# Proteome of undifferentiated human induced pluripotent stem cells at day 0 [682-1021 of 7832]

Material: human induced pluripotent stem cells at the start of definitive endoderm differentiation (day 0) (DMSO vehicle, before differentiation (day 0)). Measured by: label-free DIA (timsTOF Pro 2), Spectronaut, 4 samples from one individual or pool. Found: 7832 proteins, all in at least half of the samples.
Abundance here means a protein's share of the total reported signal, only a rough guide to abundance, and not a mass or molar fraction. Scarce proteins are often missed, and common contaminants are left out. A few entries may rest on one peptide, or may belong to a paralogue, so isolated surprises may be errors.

ATP-binding cassette sub-family E member 1 (ABCE1) [P61221]: 250 ppm; Pre-mRNA-processing-splicing factor 8 (PRPF8) [Q6P2Q9]: 250 ppm; NHP2-like protein 1 (SNU13) [P55769]: 250 ppm; Tubulin beta-4A chain (TUBB4A) [P04350]: 250 ppm; Phenylalanine--tRNA ligase alpha subunit (FARSA) [Q9Y285]: 250 ppm; Paraspeckle component 1 (PSPC1) [Q8WXF1]: 250 ppm; Aspartate--tRNA ligase, cytoplasmic (DARS1) [P14868]: 250 ppm; Sodium/potassium-transporting ATPase subunit alpha-2 (ATP1A2) [P50993]: 250 ppm; V-type proton ATPase subunit F (ATP6V1F) [Q16864]: 250 ppm; Vigilin (HDLBP) [Q00341]: 250 ppm; Uncharacterized protein KIAA1143 (KIAA1143) [Q96AT1]: 250 ppm; Serine/threonine-protein phosphatase 2B catalytic subunit beta isoform (PPP3CB) [P16298]: 250 ppm; Membrane-associated progesterone receptor component 2 (PGRMC2) [O15173]: 250 ppm; Small nuclear ribonucleoprotein G (SNRPG) [P62308]: 250 ppm; Nucleolar protein 58 (NOP58) [Q9Y2X3]: 250 ppm; Transcriptional repressor p66-alpha (GATAD2A) [Q86YP4]: 250 ppm; Transformer-2 protein homolog beta (TRA2B) [P62995]: 250 ppm; Eukaryotic translation initiation factor 2 subunit 1 (EIF2S1) [P05198]: 250 ppm; Ras-related protein Rab-1B (RAB1B) [Q9H0U4]: 250 ppm; La-related protein 1 (LARP1) [Q6PKG0]: 250 ppm; Nucleolar protein 14 (NOP14) [P78316]: 250 ppm; Tryptophan--tRNA ligase, cytoplasmic (WARS1) [P23381]: 250 ppm; Mitochondrial 2-oxoglutarate/malate carrier protein (SLC25A11) [Q02978]: 250 ppm; High mobility group protein B2 (HMGB2) [P26583]: 250 ppm; Oligosaccharyltransferase complex subunit OSTC (OSTC) [Q9NRP0]: 250 ppm.
Phosphoserine aminotransferase (PSAT1) [Q9Y617]: 250 ppm; Pre-mRNA-processing factor 19 (PRPF19) [Q9UMS4]: 250 ppm; Acylamino-acid-releasing enzyme (APEH) [P13798]: 240 ppm; Large ribosomal subunit protein eL43 (RPL37A) [P61513]: 240 ppm; Peroxiredoxin-5, mitochondrial (PRDX5) [P30044]: 240 ppm; Cytoplasmic dynein 1 light intermediate chain 1 (DYNC1LI1) [Q9Y6G9]: 240 ppm; 26S proteasome regulatory subunit 6B (PSMC4) [P43686]: 240 ppm; Bcl-2-associated transcription factor 1 (BCLAF1) [Q9NYF8]: 240 ppm; Cysteine--tRNA ligase, cytoplasmic (CARS1) [P49589]: 240 ppm; Coatomer subunit beta' (COPB2) [P35606]: 240 ppm; Ubiquitin carboxyl-terminal hydrolase 9X (USP9X) [Q93008]: 240 ppm; Glucocorticoid-induced transcript 1 protein (GLCCI1) [Q86VQ1]: 240 ppm; RANBP2-like and GRIP domain-containing protein 8 (RGPD8) [O14715]: 240 ppm; Glucose 1,6-bisphosphate synthase (PGM2L1) [Q6PCE3]: 240 ppm; Activator of 90 kDa heat shock protein ATPase homolog 1 (AHSA1) [O95433]: 240 ppm; Host cell factor 1 (HCFC1) [P51610]: 240 ppm; Trifunctional enzyme subunit beta, mitochondrial (HADHB) [P55084]: 240 ppm; Histone H2A.Z (H2AZ1/H2AZ2) [P0C0S5]: 240 ppm; Calcium-regulated heat-stable protein 1 (CARHSP1) [Q9Y2V2]: 240 ppm; ATP-dependent RNA helicase DDX42 (DDX42) [Q86XP3]: 240 ppm; Ribosomal L1 domain-containing protein 1 (RSL1D1) [O76021]: 240 ppm; 26S proteasome non-ATPase regulatory subunit 13 (PSMD13) [Q9UNM6]: 240 ppm; Coatomer subunit delta (ARCN1) [P48444]: 240 ppm; Sec1 family domain-containing protein 1 (SCFD1) [Q8WVM8]: 240 ppm; KH domain-containing, RNA-binding, signal transduction-associated protein 1 (KHDRBS1) [Q07666]: 240 ppm.
Dermatan-sulfate epimerase (DSE) [Q9UL01]: 240 ppm; Microfibrillar-associated protein 1 (MFAP1) [P55081]: 240 ppm; Transgelin-2 (TAGLN2) [P37802]: 240 ppm; Sorting and assembly machinery component 50 homolog (SAMM50) [Q9Y512]: 240 ppm; TAR DNA-binding protein 43 (TARDBP) [Q13148]: 240 ppm; Double-stranded RNA-binding protein Staufen homolog 1 (STAU1) [O95793]: 240 ppm; E3 ubiquitin-protein ligase TRIM71 (TRIM71) [Q2Q1W2]: 240 ppm; DNA repair nuclease/redox regulator APEX1 (APEX1) [P27695]: 240 ppm; Acyl-protein thioesterase 2 (LYPLA2) [O95372]: 240 ppm; RNA-binding protein with multiple splicing 2 (RBPMS2) [Q6ZRY4]: 240 ppm; Cell division cycle 5-like protein (CDC5L) [Q99459]: 240 ppm; Glutamine--tRNA ligase (QARS1) [P47897]: 240 ppm; Low molecular weight phosphotyrosine protein phosphatase (ACP1) [P24666]: 240 ppm; Palmitoyl-protein thioesterase 1 (PPT1) [P50897]: 240 ppm; Serpin B9 (SERPINB9) [P50453]: 230 ppm; Histone H1.2 (H1-2) [P16403]: 230 ppm; Protein O-GlcNAcase (OGA) [O60502]: 230 ppm; Translocon-associated protein subunit alpha (SSR1) [P43307]: 230 ppm; Retinal rod rhodopsin-sensitive cGMP 3',5'-cyclic phosphodiesterase subunit delta (PDE6D) [O43924]: 230 ppm; AT-rich interactive domain-containing protein 3B (ARID3B) [Q8IVW6]: 230 ppm; Retinol dehydrogenase 11 (RDH11) [Q8TC12]: 230 ppm; SWI/SNF-related matrix-associated actin-dependent regulator of chromatin subfamily B member 1 (SMARCB1) [Q12824]: 230 ppm; Pyridoxal-dependent decarboxylase domain-containing protein 1 (PDXDC1) [Q6P996]: 230 ppm; 26S proteasome regulatory subunit 10B (PSMC6) [P62333]: 230 ppm; Vesicle-associated membrane protein-associated protein A (VAPA) [Q9P0L0]: 230 ppm.
Calpain-1 catalytic subunit (CAPN1) [P07384]: 230 ppm; Cytoskeleton-associated protein 5 (CKAP5) [Q14008]: 230 ppm; Ubiquitin-conjugating enzyme E2 K (UBE2K) [P61086]: 230 ppm; Splicing factor 3A subunit 1 (SF3A1) [Q15459]: 230 ppm; Translocon-associated protein subunit delta (SSR4) [P51571]: 230 ppm; Importin-7 (IPO7) [O95373]: 230 ppm; Glucose-6-phosphate 1-dehydrogenase (G6PD) [P11413]: 230 ppm; Vacuolar protein sorting-associated protein 4B (VPS4B) [O75351]: 230 ppm; Ribonucleoside-diphosphate reductase subunit M2 (RRM2) [P31350]: 230 ppm; ATP-binding cassette sub-family B member 6 (ABCB6) [Q9NP58]: 230 ppm; Ras GTPase-activating protein-binding protein 2 (G3BP2) [Q9UN86]: 230 ppm; Lysine-specific histone demethylase 1A (KDM1A) [O60341]: 230 ppm; Kinesin heavy chain isoform 5C (KIF5C) [O60282]: 230 ppm; Fatty acid CoA ligase Acsl3 (ACSL3) [O95573]: 230 ppm; ELAV-like protein 2 (ELAVL2) [Q12926]: 230 ppm; ATP-dependent RNA helicase DDX1 (DDX1) [Q92499]: 230 ppm; Chromobox protein homolog 3 (CBX3) [Q13185]: 230 ppm; Enoyl-CoA hydratase, mitochondrial (ECHS1) [P30084]: 230 ppm; Alcohol dehydrogenase 6 (ADH6) [P28332]: 230 ppm; Profilin-2 (PFN2) [P35080]: 230 ppm; Integrin-linked kinase-associated serine/threonine phosphatase 2C (ILKAP) [Q9H0C8]: 230 ppm; DNA-directed RNA polymerases I, II, and III subunit RPABC4 (POLR2K) [P53803]: 230 ppm; 26S proteasome non-ATPase regulatory subunit 4 (PSMD4) [P55036]: 230 ppm; Histidine--tRNA ligase, cytoplasmic (HARS1) [P12081]: 230 ppm; Insulin-like growth factor 2 mRNA-binding protein 2 (IGF2BP2) [Q9Y6M1]: 230 ppm.
Thioredoxin-related transmembrane protein 1 (TMX1) [Q9H3N1]: 220 ppm; Non-selective voltage-gated ion channel VDAC3 (VDAC3) [Q9Y277]: 220 ppm; Squalene monooxygenase (SQLE) [Q14534]: 220 ppm; Methylosome protein WDR77 (WDR77) [Q9BQA1]: 220 ppm; U1 small nuclear ribonucleoprotein A (SNRPA) [P09012]: 220 ppm; Protein S100-A13 (S100A13) [Q99584]: 220 ppm; Mitochondrial inner membrane m-AAA protease component AFG3L2 (AFG3L2) [Q9Y4W6]: 220 ppm; AP-1 complex subunit beta-1 (AP1B1) [Q10567]: 220 ppm; Septin-9 (SEPTIN9) [Q9UHD8]: 220 ppm; Fatty acid-binding protein 5 (FABP5) [Q01469]: 220 ppm; RNA cytosine C(5)-methyltransferase NSUN2 (NSUN2) [Q08J23]: 220 ppm; Phospholipase A-2-activating protein (PLAA) [Q9Y263]: 220 ppm; Splicing factor 3A subunit 3 (SF3A3) [Q12874]: 220 ppm; Nicotinate-nucleotide pyrophosphorylase [carboxylating] (QPRT) [Q15274]: 220 ppm; Serine protease 33 (PRSS33) [Q8NF86]: 220 ppm; BOS complex subunit NOMO2 (NOMO2) [Q5JPE7]: 220 ppm; Major facilitator superfamily domain-containing protein 10 (MFSD10) [Q14728]: 220 ppm; Large ribosomal subunit protein mL66 (MRPS18A) [Q9NVS2]: 220 ppm; Coronin-1C (CORO1C) [Q9ULV4]: 220 ppm; Extended synaptotagmin-1 (ESYT1) [Q9BSJ8]: 220 ppm; Tripeptidyl-peptidase 2 (TPP2) [P29144]: 220 ppm; Obg-like ATPase 1 (OLA1) [Q9NTK5]: 220 ppm; Histone H3.3 (H3-3A) [P84243]: 220 ppm; Tricarboxylate transport protein, mitochondrial (SLC25A1) [P53007]: 220 ppm; Acidic leucine-rich nuclear phosphoprotein 32 family member A (ANP32A) [P39687]: 220 ppm.
Superoxide dismutase [Cu-Zn] (SOD1) [P00441]: 210 ppm; Bifunctional glutamate/proline--tRNA ligase (EPRS1) [P07814]: 210 ppm; A-kinase anchor protein 12 (AKAP12) [Q02952]: 210 ppm; 4-trimethylaminobutyraldehyde dehydrogenase (ALDH9A1) [P49189]: 210 ppm; Integrator complex subunit 11 (INTS11) [Q5TA45]: 210 ppm; Eukaryotic translation initiation factor 2 subunit 3 (EIF2S3) [P41091]: 210 ppm; Eukaryotic translation initiation factor 4B (EIF4B) [P23588]: 210 ppm; Sorting nexin-2 (SNX2) [O60749]: 210 ppm; Phosphoserine phosphatase (PSPH) [P78330]: 210 ppm; Serine/threonine-protein phosphatase PP1-gamma catalytic subunit (PPP1CC) [P36873]: 210 ppm; DNA (cytosine-5)-methyltransferase 3B (DNMT3B) [Q9UBC3]: 210 ppm; Histone acetyltransferase type B catalytic subunit (HAT1) [O14929]: 210 ppm; 14 kDa phosphohistidine phosphatase (PHPT1) [Q9NRX4]: 210 ppm; Septin-11 (SEPTIN11) [Q9NVA2]: 210 ppm; AP-2 complex subunit alpha-1 (AP2A1) [O95782]: 210 ppm; Ras suppressor protein 1 (RSU1) [Q15404]: 210 ppm; Sal-like protein 4 (SALL4) [Q9UJQ4]: 210 ppm; V-type proton ATPase subunit B, brain isoform (ATP6V1B2) [P21281]: 210 ppm; Exportin-1 (XPO1) [O14980]: 210 ppm; Hepatoma-derived growth factor-related protein 2 (HDGFL2) [Q7Z4V5]: 210 ppm; Ubiquitin recognition factor in ER-associated degradation protein 1 (UFD1) [Q92890]: 210 ppm; Aldo-keto reductase family 1 member B15 (AKR1B15) [C9JRZ8]: 210 ppm; Src substrate cortactin (CTTN) [Q14247]: 210 ppm; PAN2-PAN3 deadenylation complex subunit PAN3 (PAN3) [Q58A45]: 210 ppm; DENN domain-containing protein 2B (DENND2B) [P78524]: 210 ppm.
Protein CDV3 homolog (CDV3) [Q9UKY7]: 210 ppm; Polynucleotide 5'-hydroxyl-kinase NOL9 (NOL9) [Q5SY16]: 210 ppm; Phosphoribosyl pyrophosphate synthase-associated protein 2 (PRPSAP2) [O60256]: 210 ppm; Desmoglein-2 (DSG2) [Q14126]: 210 ppm; Transmembrane emp24 domain-containing protein 10 (TMED10) [P49755]: 210 ppm; Carboxypeptidase N subunit 2 (CPN2) [P22792]: 210 ppm; Programmed cell death 6-interacting protein (PDCD6IP) [Q8WUM4]: 200 ppm; U6 snRNA-associated Sm-like protein LSm6 (LSM6) [P62312]: 200 ppm; Glutathione S-transferase 3, mitochondrial (MGST3) [O14880]: 200 ppm; Alpha-adducin (ADD1) [P35611]: 200 ppm; NADH-ubiquinone oxidoreductase 75 kDa subunit, mitochondrial (NDUFS1) [P28331]: 200 ppm; 26S proteasome non-ATPase regulatory subunit 5 (PSMD5) [Q16401]: 200 ppm; Hepatoma-derived growth factor (HDGF) [P51858]: 200 ppm; E3 ubiquitin-protein ligase UBR4 (UBR4) [Q5T4S7]: 200 ppm; Probable ATP-dependent RNA helicase DDX47 (DDX47) [Q9H0S4]: 200 ppm; Isopentenyl-diphosphate Delta-isomerase 1 (IDI1) [Q13907]: 200 ppm; 6-phosphogluconolactonase (PGLS) [O95336]: 200 ppm; N-acetylneuraminate-9-phosphate synthase (NANS) [Q9NR45]: 200 ppm; Serine/threonine-protein phosphatase 4 regulatory subunit 1 (PPP4R1) [Q8TF05]: 200 ppm; Thioredoxin domain-containing protein 5 (TXNDC5) [Q8NBS9]: 200 ppm; Voltage-dependent calcium channel gamma-6 subunit (CACNG6) [Q9BXT2]: 200 ppm; Voltage-gated monoatomic cation channel TMEM109 (TMEM109) [Q9BVC6]: 200 ppm; Mitogen-activated protein kinase 1 (MAPK1) [P28482]: 200 ppm; Caldesmon (CALD1) [Q05682]: 200 ppm; Large ribosomal subunit protein P1 (RPLP1) [P05386]: 200 ppm.
Proline-, glutamic acid- and leucine-rich protein 1 (PELP1) [Q8IZL8]: 200 ppm; GTP-binding protein 4 (GTPBP4) [Q9BZE4]: 200 ppm; Pre-mRNA 3'-end-processing factor FIP1 (FIP1L1) [Q6UN15]: 200 ppm; Nucleolar protein 56 (NOP56) [O00567]: 200 ppm; NADH dehydrogenase [ubiquinone] iron-sulfur protein 3, mitochondrial (NDUFS3) [O75489]: 200 ppm; Mitochondrial import inner membrane translocase subunit TIM44 (TIMM44) [O43615]: 200 ppm; Zinc finger FYVE domain-containing protein 16 (ZFYVE16) [Q7Z3T8]: 200 ppm; Ras GTPase-activating-like protein IQGAP1 (IQGAP1) [P46940]: 200 ppm; Regulator of chromosome condensation (RCC1) [P18754]: 200 ppm; Serine/threonine-protein kinase 24 (STK24) [Q9Y6E0]: 200 ppm; Pre-mRNA-processing factor 6 (PRPF6) [O94906]: 200 ppm; Histone H1.10 (H1-10) [Q92522]: 200 ppm; Desmoplakin (DSP) [P15924]: 200 ppm; Mitochondrial import inner membrane translocase subunit TIM50 (TIMM50) [Q3ZCQ8]: 200 ppm; SUMO-activating enzyme subunit 2 (UBA2) [Q9UBT2]: 200 ppm; RNA-binding protein EWS (EWSR1) [Q01844]: 200 ppm; Protein ERGIC-53 (LMAN1) [P49257]: 200 ppm; Catenin beta-1 (CTNNB1) [P35222]: 190 ppm; SUMO-activating enzyme subunit 1 (SAE1) [Q9UBE0]: 190 ppm; Ribonuclease inhibitor (RNH1) [P13489]: 190 ppm; Bifunctional methylenetetrahydrofolate dehydrogenase/cyclohydrolase, mitochondrial (MTHFD2) [P13995]: 190 ppm; Hexokinase-1 (HK1) [P19367]: 190 ppm; Stalled ribosome sensor GCN1 (GCN1) [Q92616]: 190 ppm; Cysteine and glycine-rich protein 2 (CSRP2) [Q16527]: 190 ppm; Cell division cycle and apoptosis regulator protein 1 (CCAR1) [Q8IX12]: 190 ppm.
Signal recognition particle subunit SRP54 (SRP54) [P61011]: 190 ppm; Cleavage and polyadenylation specificity factor subunit 1 (CPSF1) [Q10570]: 190 ppm; Cullin-3 (CUL3) [Q13618]: 190 ppm; Heterogeneous nuclear ribonucleoprotein U-like protein 2 (HNRNPUL2) [Q1KMD3]: 190 ppm; Protein cornichon homolog 4 (CNIH4) [Q9P003]: 190 ppm; Guanine nucleotide-binding protein G(i) subunit alpha-3 (GNAI3) [P08754]: 190 ppm; Ubiquitin-conjugating enzyme E2 G2 (UBE2G2) [P60604]: 190 ppm; Tumor protein D54 (TPD52L2) [O43399]: 190 ppm; Kinesin-1 heavy chain (KIF5B) [P33176]: 190 ppm; Glycogen phosphorylase, muscle form (PYGM) [P11217]: 190 ppm; Transcription factor BTF3 homolog 4 (BTF3L4) [Q96K17]: 190 ppm; Ras-related protein Rab-10 (RAB10) [P61026]: 190 ppm; Farnesyl pyrophosphate synthase (FDPS) [P14324]: 190 ppm; Vacuolar protein sorting-associated protein 35 (VPS35) [Q96QK1]: 190 ppm; N-alpha-acetyltransferase 15, NatA auxiliary subunit (NAA15) [Q9BXJ9]: 190 ppm; Glutathione S-transferase omega-1 (GSTO1) [P78417]: 190 ppm; WD repeat-containing protein 18 (WDR18) [Q9BV38]: 190 ppm; Isochorismatase domain-containing protein 1 (ISOC1) [Q96CN7]: 190 ppm; ATP synthase F(0) complex subunit g, mitochondrial (ATP5MG) [O75964]: 190 ppm; Pogo transposable element with ZNF domain (POGZ) [Q7Z3K3]: 190 ppm; Ras-related protein Rap-1A (RAP1A) [P62834]: 190 ppm; General vesicular transport factor p115 (USO1) [O60763]: 190 ppm; Myristoylated alanine-rich C-kinase substrate (MARCKS) [P29966]: 190 ppm; SEC23-interacting protein (SEC23IP) [Q9Y6Y8]: 190 ppm; NEDD8-activating enzyme E1 regulatory subunit (NAE1) [Q13564]: 190 ppm.
OCIA domain-containing protein 1 (OCIAD1) [Q9NX40]: 190 ppm; 26S proteasome non-ATPase regulatory subunit 8 (PSMD8) [P48556]: 190 ppm; Derlin-1 (DERL1) [Q9BUN8]: 190 ppm; Double-stranded RNA-specific adenosine deaminase (ADAR) [P55265]: 190 ppm; Myosin light polypeptide 6 (MYL6) [P60660]: 190 ppm; U5 small nuclear ribonucleoprotein 40 kDa protein (SNRNP40) [Q96DI7]: 190 ppm; Ras-related protein Rab-6A (RAB6A) [P20340]: 190 ppm; Eukaryotic translation initiation factor 6 (EIF6) [P56537]: 190 ppm; Myb-binding protein 1A (MYBBP1A) [Q9BQG0]: 190 ppm; Annexin A6 (ANXA6) [P08133]: 190 ppm; Far upstream element-binding protein 3 (FUBP3) [Q96I24]: 190 ppm; Neutral amino acid transporter B(0) (SLC1A5) [Q15758]: 190 ppm; Mitochondrial adenyl nucleotide antiporter SLC25A24 (SLC25A24) [Q6NUK1]: 190 ppm; Apoptosis-inducing factor 1, mitochondrial (AIFM1) [O95831]: 190 ppm; Alpha-aminoadipic semialdehyde synthase, mitochondrial (AASS) [Q9UDR5]: 190 ppm; Phosphoglucomutase-1 (PGM1) [P36871]: 190 ppm; Putative hydrolase DDAH2 (DDAH2) [O95865]: 190 ppm; Eukaryotic translation initiation factor 4E (EIF4E) [P06730]: 190 ppm; Ribosome biogenesis protein BOP1 (BOP1) [Q14137]: 190 ppm; Very-long-chain 3-oxoacyl-CoA reductase (HSD17B12) [Q53GQ0]: 190 ppm; Ubiquitin-fold modifier 1 (UFM1) [P61960]: 190 ppm; Replication factor C subunit 4 (RFC4) [P35249]: 190 ppm; General transcription factor IIF subunit 1 (GTF2F1) [P35269]: 190 ppm; Striatin (STRN) [O43815]: 180 ppm; Serine/arginine-rich splicing factor 6 (SRSF6) [Q13247]: 180 ppm.
NEDD8-conjugating enzyme Ubc12 (UBE2M) [P61081]: 180 ppm; Glycylpeptide N-tetradecanoyltransferase 1 (NMT1) [P30419]: 180 ppm; Delta(14)-sterol reductase LBR (LBR) [Q14739]: 180 ppm; Nuclear pore complex protein Nup98-Nup96 (NUP98) [P52948]: 180 ppm; Ras-related protein Rab-18 (RAB18) [Q9NP72]: 180 ppm; Cytochrome b5 type B (CYB5B) [O43169]: 180 ppm; Growth factor receptor-bound protein 2 (GRB2) [P62993]: 180 ppm; Hsp70-binding protein 1 (HSPBP1) [Q9NZL4]: 180 ppm; 7-dehydrocholesterol reductase (DHCR7) [Q9UBM7]: 180 ppm; Casein kinase II subunit alpha (CSNK2A1) [P68400]: 180 ppm; Ribosomal RNA small subunit methyltransferase NEP1 (EMG1) [Q92979]: 180 ppm; Stomatin-like protein 2, mitochondrial (STOML2) [Q9UJZ1]: 180 ppm; Structural maintenance of chromosomes protein 2 (SMC2) [O95347]: 180 ppm; Eukaryotic translation elongation factor 1 epsilon-1 (EEF1E1) [O43324]: 180 ppm; Lactoylglutathione lyase (GLO1) [Q04760]: 180 ppm; Probable ATP-dependent RNA helicase DDX46 (DDX46) [Q7L014]: 180 ppm; U2 snRNP-associated SURP motif-containing protein (U2SURP) [O15042]: 180 ppm; ATP-dependent 6-phosphofructokinase, liver type (PFKL) [P17858]: 180 ppm; Putative lipid scramblase CLPTM1 (CLPTM1) [O96005]: 180 ppm; Cytochrome P450 2S1 (CYP2S1) [Q96SQ9]: 180 ppm; 26S proteasome regulatory subunit 4 (PSMC1) [P62191]: 180 ppm; Annexin A3 (ANXA3) [P12429]: 180 ppm; Fibrous sheath-interacting protein 1 (FSIP1) [Q8NA03]: 180 ppm; Exportin-5 (XPO5) [Q9HAV4]: 180 ppm; Sal-like protein 2 (SALL2) [Q9Y467]: 180 ppm.
Prefoldin subunit 3 (VBP1) [P61758]: 180 ppm; Dolichyl-diphosphooligosaccharide--protein glycosyltransferase subunit STT3A (STT3A) [P46977]: 180 ppm; Apoptosis inhibitor 5 (API5) [Q9BZZ5]: 180 ppm; Large ribosomal subunit protein eL39 (RPL39/RPL39P5) [P62891]: 180 ppm; SRA stem-loop-interacting RNA-binding protein, mitochondrial (SLIRP) [Q9GZT3]: 180 ppm; Serine/threonine-protein phosphatase 5 (PPP5C) [P53041]: 180 ppm; ADP-sugar pyrophosphatase (NUDT5) [Q9UKK9]: 180 ppm; Paraneoplastic antigen-like protein 8C (PNMA8C) [A0A1B0GUJ8]: 180 ppm, found in 3 of 4; Large ribosomal subunit protein uL15m (MRPL15) [Q9P015]: 180 ppm; Kinesin-like protein KIF2C (KIF2C) [Q99661]: 180 ppm; Epithelial splicing regulatory protein 1 (ESRP1) [Q6NXG1]: 180 ppm; Ubiquitin-conjugating enzyme E2 variant 1 (UBE2V1) [Q13404]: 180 ppm; Protein arginine N-methyltransferase 7 (PRMT7) [Q9NVM4]: 180 ppm; U6 snRNA-associated Sm-like protein LSm3 (LSM3) [P62310]: 180 ppm; PAT complex subunit CCDC47 (CCDC47) [Q96A33]: 180 ppm; Protein PBDC1 (PBDC1) [Q9BVG4]: 180 ppm; BolA-like protein 2 (BOLA2) [Q9H3K6]: 180 ppm; Centromere protein T (CENPT) [Q96BT3]: 180 ppm; Aurora kinase B (AURKB) [Q96GD4]: 180 ppm; Methionine adenosyltransferase 2 subunit beta (MAT2B) [Q9NZL9]: 180 ppm; Cytochrome c oxidase subunit NDUFA4 (NDUFA4) [O00483]: 180 ppm; Annexin A7 (ANXA7) [P20073]: 180 ppm; Epithelial cell adhesion molecule (EPCAM) [P16422]: 180 ppm; Protein kinase C and casein kinase substrate in neurons protein 2 (PACSIN2) [Q9UNF0]: 180 ppm; ATP synthase F(0) complex subunit k, mitochondrial (ATP5MK) [Q96IX5]: 170 ppm.
Calumenin (CALU) [O43852]: 170 ppm; Alpha-centractin (ACTR1A) [P61163]: 170 ppm; Tyrosine-protein phosphatase non-receptor type 12 (PTPN12) [Q05209]: 170 ppm; Tight junction protein 1 (TJP1) [Q07157]: 170 ppm; COP9 signalosome complex subunit 1 (GPS1) [Q13098]: 170 ppm; Lysophosphatidylserine lipase ABHD12 (ABHD12) [Q8N2K0]: 170 ppm; Golgi apparatus protein 1 (GLG1) [Q92896]: 170 ppm; Splicing factor 3B subunit 6 (SF3B6) [Q9Y3B4]: 170 ppm; Mitochondrial import receptor subunit TOM40 homolog (TOMM40) [O96008]: 170 ppm; Vesicular integral-membrane protein VIP36 (LMAN2) [Q12907]: 170 ppm; Elongation factor G, mitochondrial (GFM1) [Q96RP9]: 170 ppm; Protein PALS2 (PALS2) [Q9NZW5]: 170 ppm; Endoplasmic reticulum resident protein 44 (ERP44) [Q9BS26]: 170 ppm; ATP-dependent RNA helicase DDX19A (DDX19A) [Q9NUU7]: 170 ppm; Cytochrome c (CYCS) [P99999]: 170 ppm; RNA transcription, translation and transport factor protein (RTRAF) [Q9Y224]: 170 ppm; DnaJ homolog subfamily B member 1 (DNAJB1) [P25685]: 170 ppm; Ubiquilin-1 (UBQLN1) [Q9UMX0]: 170 ppm; ATP-binding cassette sub-family F member 2 (ABCF2) [Q9UG63]: 170 ppm; DNA polymerase delta catalytic subunit (POLD1) [P28340]: 170 ppm; Ubiquitin-associated protein 2-like (UBAP2L) [Q14157]: 170 ppm; GTP-binding protein 1 (GTPBP1) [O00178]: 170 ppm; Coatomer subunit gamma-1 (COPG1) [Q9Y678]: 170 ppm; Leucine-rich repeat serine/threonine-protein kinase 1 (LRRK1) [Q38SD2]: 170 ppm; Serine/threonine-protein phosphatase 2A 55 kDa regulatory subunit B alpha isoform (PPP2R2A) [P63151]: 170 ppm.
Ras-related protein R-Ras2 (RRAS2) [P62070]: 170 ppm; Protein MAL2 (MAL2) [Q969L2]: 170 ppm; Insulin-degrading enzyme (IDE) [P14735]: 170 ppm; Exosome complex component RRP40 (EXOSC3) [Q9NQT5]: 170 ppm; AP-2 complex subunit mu (AP2M1) [Q96CW1]: 170 ppm; Cleavage stimulation factor subunit 2 (CSTF2) [P33240]: 170 ppm; Phenylalanine--tRNA ligase beta subunit (FARSB) [Q9NSD9]: 170 ppm; Pinin (PNN) [Q9H307]: 170 ppm; Signal transducer and activator of transcription 1-alpha/beta (STAT1) [P42224]: 170 ppm; Ubiquitin carboxyl-terminal hydrolase 7 (USP7) [Q93009]: 170 ppm; Pantothenate kinase 1 (PANK1) [Q8TE04]: 170 ppm; Serrate RNA effector molecule homolog (SRRT) [Q9BXP5]: 170 ppm; Glutamine--fructose-6-phosphate aminotransferase [isomerizing] 1 (GFPT1) [Q06210]: 170 ppm; DNA damage-binding protein 1 (DDB1) [Q16531]: 170 ppm; Coatomer subunit zeta-1 (COPZ1) [P61923]: 170 ppm.